Racgap1 Rac GTPase-activating protein 1, Cricetulus griseus

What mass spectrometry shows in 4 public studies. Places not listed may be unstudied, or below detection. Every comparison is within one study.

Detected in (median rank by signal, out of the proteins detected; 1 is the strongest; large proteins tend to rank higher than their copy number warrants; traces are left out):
CHO-K1GS cells [rank 1300 of 4700 (1 study)]
CHO-K1 cells [rank 2100 of 3700 (4 studies, 200 to 2700)]

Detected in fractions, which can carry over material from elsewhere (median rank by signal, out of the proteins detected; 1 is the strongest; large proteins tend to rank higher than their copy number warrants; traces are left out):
CHO-K1 cells, microvesicles [rank 1 of 300 (1 study)]
CHO-K1 cells, extracellular vesicles [rank 69 of 280 (1 study)]

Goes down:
non-antibody-producing CHO-K1GS cells grown in shake-flask culture | stationary phase (168 h) vs exponential growth phase (96 h) | 3.6x (n=4)

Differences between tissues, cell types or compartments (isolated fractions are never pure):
Cricetulus griseus CHO-K1 cells | small extracellular vesicles vs microvesicles, logarithmic phase | 21x lower (n=2)
Cricetulus griseus CHO-K1 cells | small extracellular vesicles vs microvesicles, late death phase | quantified only in MV late death (n=2)